Lysine--tRNA ligase (lysS), Methanococcus maripaludis

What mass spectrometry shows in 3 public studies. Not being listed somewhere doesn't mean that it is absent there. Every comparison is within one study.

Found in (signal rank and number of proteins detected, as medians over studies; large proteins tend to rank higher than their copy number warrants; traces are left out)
  cultured cells; #380 of 730 (3 studies, 340 to 400)
  cultured cells (Methanococcus maripaludis with Desulfovibrio vulgaris); #1500 of 3000 (1 study)

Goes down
  syntrophic coculture of Methanococcus maripaludis and Desulfovibrio vulgaris; HR2 coculture sample 300 vs ancestral coculture: 1.5× (n=5)
  syntrophic coculture of Methanococcus maripaludis and Desulfovibrio vulgaris; HR2 coculture sample 1000 vs ancestral coculture: 2.7× (n=5)